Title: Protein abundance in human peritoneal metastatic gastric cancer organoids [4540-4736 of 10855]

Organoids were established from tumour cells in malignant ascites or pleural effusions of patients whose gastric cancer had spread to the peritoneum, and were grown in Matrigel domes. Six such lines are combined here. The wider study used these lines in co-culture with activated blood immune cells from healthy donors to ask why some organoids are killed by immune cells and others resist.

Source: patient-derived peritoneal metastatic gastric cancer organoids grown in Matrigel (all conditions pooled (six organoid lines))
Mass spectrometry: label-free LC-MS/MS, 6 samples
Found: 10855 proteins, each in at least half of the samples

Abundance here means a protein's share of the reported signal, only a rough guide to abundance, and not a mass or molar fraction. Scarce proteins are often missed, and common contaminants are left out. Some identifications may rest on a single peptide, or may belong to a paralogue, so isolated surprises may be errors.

4540. CFAP298, Cilia- and flagella-associated protein 298 [P57076]: 25 ppm
4541. ELOVL1, Very long chain fatty acid elongase 1 [Q9BW60]: 25 ppm
4542. CLP1, Polyribonucleotide 5'-hydroxyl-kinase Clp1 [Q92989]: 25 ppm
4543. ZNF718, Zinc finger protein 718 [Q3SXZ3]: 25 ppm
4544. TASOR, Protein TASOR [Q9UK61]: 25 ppm
4545. SLC38A2, Sodium-coupled neutral amino acid symporter 2 [Q96QD8]: 25 ppm
4546. TASOR2, Protein TASOR 2 [Q5VWN6]: 25 ppm
4547. PI4KA, Phosphatidylinositol 4-kinase alpha [P42356]: 25 ppm
4548. ELP2, Elongator complex protein 2 [Q6IA86]: 25 ppm
4549. EEF1AKMT4, EEF1A lysine methyltransferase 4 [P0DPD7]: 25 ppm
4550. YRDC, Threonylcarbamoyl-AMP synthase [Q86U90]: 25 ppm
4551. B3GNT2, N-acetyllactosaminide beta-1,3-N-acetylglucosaminyltransferase 2 [Q9NY97]: 25 ppm
4552. ITFG1, T-cell immunomodulatory protein [Q8TB96]: 25 ppm
4553. OXCT1, Succinyl-CoA:3-ketoacid coenzyme A transferase 1, mitochondrial [P55809]: 25 ppm, seen in 5 of 6
4554. MFN1, Mitofusin-1 [Q8IWA4]: 25 ppm
4555. MBOAT1, Membrane-bound glycerophospholipid O-acyltransferase 1 [Q6ZNC8]: 25 ppm
4556. COPS7A, COP9 signalosome complex subunit 7a [Q9UBW8]: 25 ppm
4557. MOB2, MOB kinase activator 2 [Q70IA6]: 25 ppm
4558. NUB1, NEDD8 ultimate buster 1 [Q9Y5A7]: 25 ppm
4559. DENND10, DENN domain-containing protein 10 [Q8TCE6]: 25 ppm
4560. WDTC1, WD and tetratricopeptide repeats protein 1 [Q8N5D0]: 25 ppm
4561. NCOR1, Nuclear receptor corepressor 1 [O75376]: 25 ppm
4562. FNBP4, Formin-binding protein 4 [Q8N3X1]: 25 ppm
4563. STX6, Syntaxin-6 [O43752]: 25 ppm
4564. SELENON, Selenoprotein N [Q9NZV5]: 25 ppm
4565. SERPINB8, Serpin B8 [P50452]: 25 ppm, seen in 5 of 6
4566. EGFR, Epidermal growth factor receptor [P00533]: 25 ppm
4567. PDPR, Pyruvate dehydrogenase phosphatase regulatory subunit, mitochondrial [Q8NCN5]: 25 ppm
4568. CMTM4, CKLF-like MARVEL transmembrane domain-containing protein 4 [Q8IZR5]: 25 ppm
4569. CPSF4, Cleavage and polyadenylation specificity factor subunit 4 [O95639]: 25 ppm
4570. ABCD1, ATP-binding cassette sub-family D member 1 [P33897]: 25 ppm
4571. TSR2, Pre-rRNA-processing protein TSR2 homolog [Q969E8]: 25 ppm
4572. PKP4, Plakophilin-4 [Q99569]: 25 ppm
4573. PPP2CB, Serine/threonine-protein phosphatase 2A catalytic subunit beta isoform [P62714]: 25 ppm
4574. FYTTD1, UAP56-interacting factor [Q96QD9]: 25 ppm
4575. GOPC, Golgi-associated PDZ and coiled-coil motif-containing protein [Q9HD26]: 25 ppm
4576. RNASEK, Ribonuclease kappa [Q6P5S7]: 25 ppm
4577. BNIP3L, BCL2/adenovirus E1B 19 kDa protein-interacting protein 3-like [O60238]: 25 ppm
4578. TMEM134, Transmembrane protein 134 [Q9H6X4]: 25 ppm
4579. POLR3B, DNA-directed RNA polymerase III subunit RPC2 [Q9NW08]: 25 ppm
4580. WDR37, WD repeat-containing protein 37 [Q9Y2I8]: 25 ppm
4581. AURKA, Aurora kinase A [O14965]: 25 ppm
4582. NECAP1, Adaptin ear-binding coat-associated protein 1 [Q8NC96]: 25 ppm
4583. DNAJC25, DnaJ homolog subfamily C member 25 [Q9H1X3]: 25 ppm
4584. CBLL1, E3 ubiquitin-protein ligase Hakai [Q75N03]: 25 ppm
4585. LCMT1, Leucine carboxyl methyltransferase 1 [Q9UIC8]: 25 ppm
4586. ADAM17, Disintegrin and metalloproteinase domain-containing protein 17 [P78536]: 25 ppm
4587. DPF2, Zinc finger protein ubi-d4 [Q92785]: 25 ppm
4588. DMAC2, Distal membrane-arm assembly complex protein 2 [Q9NW81]: 25 ppm
4589. PPM1A, Protein phosphatase 1A [P35813]: 25 ppm
4590. ANKS1A, Ankyrin repeat and SAM domain-containing protein 1A [Q92625]: 25 ppm
4591. TBCE, Tubulin-specific chaperone E [Q15813]: 25 ppm
4592. PRTFDC1, Phosphoribosyltransferase domain-containing protein 1 [Q9NRG1]: 25 ppm
4593. GATA6, Transcription factor GATA-6 [Q92908]: 25 ppm
4594. CEP55, Centrosomal protein of 55 kDa [Q53EZ4]: 25 ppm
4595. TATDN1, Deoxyribonuclease TATDN1 [Q6P1N9]: 25 ppm
4596. FAS, Tumor necrosis factor receptor superfamily member 6 [P25445]: 25 ppm
4597. ERI3, ERI1 exoribonuclease 3 [O43414]: 25 ppm
4598. WDR13, WD repeat-containing protein 13 [Q9H1Z4]: 25 ppm
4599. ACSF3, Malonate--CoA ligase ACSF3, mitochondrial [Q4G176]: 25 ppm
4600. KIAA1671, Uncharacterized protein KIAA1671 [Q9BY89]: 25 ppm
4601. DOHH, Deoxyhypusine hydroxylase [Q9BU89]: 25 ppm
4602. WASHC2C, WASH complex subunit 2C [Q9Y4E1]: 25 ppm
4603. DYNLT3, Dynein light chain Tctex-type 3 [P51808]: 25 ppm
4604. DGKA, Diacylglycerol kinase alpha [P23743]: 24 ppm
4605. RPS6KA4, Ribosomal protein S6 kinase alpha-4 [O75676]: 24 ppm
4606. AAK1, AP2-associated protein kinase 1 [Q2M2I8]: 24 ppm
4607. MNAT1, CDK-activating kinase assembly factor MAT1 [P51948]: 24 ppm
4608. BRD3, Bromodomain-containing protein 3 [Q15059]: 24 ppm
4609. FGD4, FYVE, RhoGEF and PH domain-containing protein 4 [Q96M96]: 24 ppm
4610. STAM2, Signal transducing adapter molecule 2 [O75886]: 24 ppm
4611. MAN1A1, Mannosyl-oligosaccharide 1,2-alpha-mannosidase IA [P33908]: 24 ppm
4612. LIN28A, Protein lin-28 homolog A [Q9H9Z2]: 24 ppm
4613. BMP2K, BMP-2-inducible protein kinase [Q9NSY1]: 24 ppm
4614. ANO6, Anoctamin-6 [Q4KMQ2]: 24 ppm
4615. KAT6A, Histone acetyltransferase KAT6A [Q92794]: 24 ppm
4616. RPS6KB2, Ribosomal protein S6 kinase beta-2 [Q9UBS0]: 24 ppm
4617. PPP1R13L, RelA-associated inhibitor [Q8WUF5]: 24 ppm
4618. NDUFAF6, NADH dehydrogenase (ubiquinone) complex I, assembly factor 6 [Q330K2]: 24 ppm
4619. NQO2, Ribosyldihydronicotinamide dehydrogenase [quinone] [P16083]: 24 ppm
4620. CCDC127, Coiled-coil domain-containing protein 127 [Q96BQ5]: 24 ppm
4621. SYTL2, Synaptotagmin-like protein 2 [Q9HCH5]: 24 ppm, seen in 5 of 6
4622. PIP4K2A, Phosphatidylinositol 5-phosphate 4-kinase type-2 alpha [P48426]: 24 ppm
4623. TRIM4, E3 ubiquitin-protein ligase TRIM4 [Q9C037]: 24 ppm
4624. RBBP6, E3 ubiquitin-protein ligase RBBP6 [Q7Z6E9]: 24 ppm
4625. DOCK9, Dedicator of cytokinesis protein 9 [Q9BZ29]: 24 ppm
4626. PCM1, Pericentriolar material 1 protein [Q15154]: 24 ppm
4627. SORT1, Sortilin [Q99523]: 24 ppm
4628. MED25, Mediator of RNA polymerase II transcription subunit 25 [Q71SY5]: 24 ppm
4629. CLIC5, Chloride intracellular channel protein 5 [Q9NZA1]: 24 ppm, seen in 3 of 6
4630. FNTB, Protein farnesyltransferase subunit beta [P49356]: 24 ppm
4631. STX19, Syntaxin-19 [Q8N4C7]: 24 ppm
4632. PRC1, Protein regulator of cytokinesis 1 [O43663]: 24 ppm
4633. CNOT2, CCR4-NOT transcription complex subunit 2 [Q9NZN8]: 24 ppm
4634. DKK1, Dickkopf-related protein 1 [O94907]: 24 ppm, seen in 5 of 6
4635. SLC25A32, Solute carrier family 25 member 32 [Q9H2D1]: 24 ppm
4636. CUTC, Copper homeostasis protein cutC homolog [Q9NTM9]: 24 ppm
4637. PANK4, 4'-phosphopantetheine phosphatase [Q9NVE7]: 24 ppm
4638. STRN4, Striatin-4 [Q9NRL3]: 24 ppm
4639. PLA2G4A, Cytosolic phospholipase A2 [P47712]: 24 ppm
4640. MGMT, Methylated-DNA--protein-cysteine methyltransferase [P16455]: 24 ppm, seen in 5 of 6
4641. PTPN12, Tyrosine-protein phosphatase non-receptor type 12 [Q05209]: 24 ppm
4642. NAXD, ATP-dependent (S)-NAD(P)H-hydrate dehydratase [Q8IW45]: 24 ppm
4643. CNMD, Leukocyte cell-derived chemotaxin 1 [O75829]: 24 ppm
4644. KCTD11, BTB/POZ domain-containing protein KCTD11 [Q693B1]: 24 ppm, seen in 4 of 6
4645. MIOS, GATOR2 complex protein MIOS [Q9NXC5]: 24 ppm
4646. LIG1, DNA ligase 1 [P18858]: 24 ppm
4647. RAB4B, Ras-related protein Rab-4B [P61018]: 24 ppm
4648. PIH1D1, PIH1 domain-containing protein 1 [Q9NWS0]: 24 ppm
4649. TELO2, Telomere length regulation protein TEL2 homolog [Q9Y4R8]: 24 ppm
4650. PHYH, Phytanoyl-CoA dioxygenase, peroxisomal [O14832]: 24 ppm
4651. GET1, Guided entry of tail-anchored proteins factor 1 [O00258]: 24 ppm
4652. FAM8A1, Protein FAM8A1 [Q9UBU6]: 24 ppm
4653. UNC119B, Protein unc-119 homolog B [A6NIH7]: 24 ppm
4654. GATC, Glutamyl-tRNA(Gln) amidotransferase subunit C, mitochondrial [O43716]: 24 ppm
4655. POLE, DNA polymerase epsilon catalytic subunit A [Q07864]: 24 ppm
4656. ANKRD17, Ankyrin repeat domain-containing protein 17 [O75179]: 24 ppm
4657. DDX49, Probable ATP-dependent RNA helicase DDX49 [Q9Y6V7]: 24 ppm
4658. SH2D4A, SH2 domain-containing protein 4A [Q9H788]: 24 ppm
4659. RTL8C: 24 ppm
4660. SAP30, Histone deacetylase complex subunit SAP30 [O75446]: 24 ppm
4661. PDRG1, p53 and DNA damage-regulated protein 1 [Q9NUG6]: 24 ppm
4662. RPAP1, RNA polymerase II-associated protein 1 [Q9BWH6]: 24 ppm
4663. SETD3, Actin-histidine N-methyltransferase [Q86TU7]: 24 ppm
4664. HSDL1, Inactive hydroxysteroid dehydrogenase-like protein 1 [Q3SXM5]: 24 ppm
4665. PPFIBP2, Liprin-beta-2 [Q8ND30]: 24 ppm
4666. DUSP12, Dual specificity protein phosphatase 12 [Q9UNI6]: 24 ppm
4667. BRD1, Bromodomain-containing protein 1 [O95696]: 24 ppm
4668. SPOUT1, 28S rRNA (uridine-N(3))-methyltransferase [Q5T280]: 24 ppm
4669. CHAF1A, Chromatin assembly factor 1 subunit A [Q13111]: 24 ppm
4670. TOM1L2, TOM1-like protein 2 [Q6ZVM7]: 24 ppm
4671. CNOT10, CCR4-NOT transcription complex subunit 10 [Q9H9A5]: 24 ppm
4672. POLR2M: 24 ppm
4673. USE1, Vesicle transport protein USE1 [Q9NZ43]: 24 ppm
4674. ALG12, Dol-P-Man:Man(7)GlcNAc(2)-PP-Dol alpha-1,6-mannosyltransferase [Q9BV10]: 24 ppm
4675. BAK1, Bcl-2 homologous antagonist/killer [Q16611]: 24 ppm
4676. MED20, Mediator of RNA polymerase II transcription subunit 20 [Q9H944]: 24 ppm
4677. MAP7D3, MAP7 domain-containing protein 3 [Q8IWC1]: 24 ppm
4678. SOWAHC, Ankyrin repeat domain-containing protein SOWAHC [Q53LP3]: 24 ppm
4679. GALC, Galactocerebrosidase [P54803]: 24 ppm
4680. TEX15, Testis-expressed protein 15 [Q9BXT5]: 24 ppm
4681. TERF2, Telomeric repeat-binding factor 2 [Q15554]: 24 ppm
4682. FIBP, Acidic fibroblast growth factor intracellular-binding protein [O43427]: 24 ppm
4683. PEA15, Astrocytic phosphoprotein PEA-15 [Q15121]: 24 ppm
4684. PLK1, Serine/threonine-protein kinase PLK1 [P53350]: 24 ppm
4685. BPIFB1, BPI fold-containing family B member 1 [Q8TDL5]: 24 ppm
4686. VRK3, Serine/threonine-protein kinase VRK3 [Q8IV63]: 24 ppm
4687. AK6, Adenylate kinase isoenzyme 6 [Q9Y3D8]: 24 ppm
4688. KIF3A, Kinesin-like protein KIF3A [Q9Y496]: 24 ppm
4689. NAA35, N-alpha-acetyltransferase 35, NatC auxiliary subunit [Q5VZE5]: 24 ppm
4690. MTUS1, Microtubule-associated tumor suppressor 1 [Q9ULD2]: 24 ppm
4691. NSD3, Histone-lysine N-methyltransferase NSD3 [Q9BZ95]: 24 ppm
4692. STEAP2, Metalloreductase STEAP2 [Q8NFT2]: 24 ppm
4693. COQ7, NADPH-dependent 3-demethoxyubiquinone 3-hydroxylase, mitochondrial [Q99807]: 24 ppm
4694. CHCHD7, Coiled-coil-helix-coiled-coil-helix domain-containing protein 7 [Q9BUK0]: 24 ppm
4695. CALML4, Calmodulin-like protein 4 [Q96GE6]: 24 ppm, seen in 5 of 6
4696. UGGT2, UDP-glucose:glycoprotein glucosyltransferase 2 [Q9NYU1]: 24 ppm
4697. TMPPE, Transmembrane protein with metallophosphoesterase domain [Q6ZT21]: 24 ppm
4698. PTPRD, Receptor-type tyrosine-protein phosphatase delta [P23468]: 24 ppm, seen in 5 of 6
4699. TBC1D9B, TBC1 domain family member 9B [Q66K14]: 24 ppm
4700. MED15, Mediator of RNA polymerase II transcription subunit 15 [Q96RN5]: 24 ppm
4701. RAF1, RAF proto-oncogene serine/threonine-protein kinase [P04049]: 24 ppm
4702. CYB5R2, NADH-cytochrome b5 reductase 2 [Q6BCY4]: 24 ppm, seen in 5 of 6
4703. SDE2, Splicing regulator SDE2 [Q6IQ49]: 24 ppm
4704. RBM12B, RNA-binding protein 12B [Q8IXT5]: 24 ppm
4705. SLC12A9, Solute carrier family 12 member 9 [Q9BXP2]: 24 ppm
4706. ERCC6L, DNA excision repair protein ERCC-6-like [Q2NKX8]: 24 ppm
4707. SCAF1, Splicing factor, arginine/serine-rich 19 [Q9H7N4]: 24 ppm
4708. TMEM38B, Trimeric intracellular cation channel type B [Q9NVV0]: 24 ppm
4709. XIAP, E3 ubiquitin-protein ligase XIAP [P98170]: 24 ppm
4710. IHH, Indian hedgehog protein [Q14623]: 24 ppm
4711. TK2, Thymidine kinase 2, mitochondrial [O00142]: 24 ppm
4712. ARSD, Arylsulfatase D [P51689]: 24 ppm
4713. PTK2, Focal adhesion kinase 1 [Q05397]: 23 ppm
4714. TMEM128, Transmembrane protein 128 [Q5BJH2]: 23 ppm
4715. VCPIP1, Deubiquitinating protein VCPIP1 [Q96JH7]: 23 ppm
4716. GSK3A, Glycogen synthase kinase-3 alpha [P49840]: 23 ppm
4717. AKR7L, Aflatoxin B1 aldehyde reductase member 4 [Q8NHP1]: 23 ppm
4718. CARD19, Caspase recruitment domain-containing protein 19 [Q96LW7]: 23 ppm
4719. MAPKAPK3, MAP kinase-activated protein kinase 3 [Q16644]: 23 ppm
4720. C11orf68, UPF0696 protein C11orf68 [Q9H3H3]: 23 ppm
4721. SLC25A19, Mitochondrial thiamine pyrophosphate carrier [Q9HC21]: 23 ppm
4722. TPRG1L, Tumor protein p63-regulated gene 1-like protein [Q5T0D9]: 23 ppm
4723. DDX55, ATP-dependent RNA helicase DDX55 [Q8NHQ9]: 23 ppm
4724. NAT1, Arylamine N-acetyltransferase 1 [P18440]: 23 ppm
4725. ABHD17B, Alpha/beta hydrolase domain-containing protein 17B [Q5VST6]: 23 ppm
4726. KIF16B, Kinesin-like protein KIF16B [Q96L93]: 23 ppm
4727. TIMP3, Metalloproteinase inhibitor 3 [P35625]: 23 ppm
4728. ARL6IP4, ADP-ribosylation factor-like protein 6-interacting protein 4 [Q66PJ3]: 23 ppm
4729. TXNL4A, Thioredoxin-like protein 4A [P83876]: 23 ppm
4730. ACSM3, Acyl-coenzyme A synthetase ACSM3, mitochondrial [Q53FZ2]: 23 ppm
4731. GOLGA4, Golgin subfamily A member 4 [Q13439]: 23 ppm
4732. MAML1, Mastermind-like protein 1 [Q92585]: 23 ppm
4733. MVK, Mevalonate kinase [Q03426]: 23 ppm
4734. FBXO42, F-box only protein 42 [Q6P3S6]: 23 ppm
4735. NIPA1, Magnesium transporter NIPA1 [Q7RTP0]: 23 ppm
4736. DHX29, ATP-dependent RNA helicase DHX29 [Q7Z478]: 23 ppm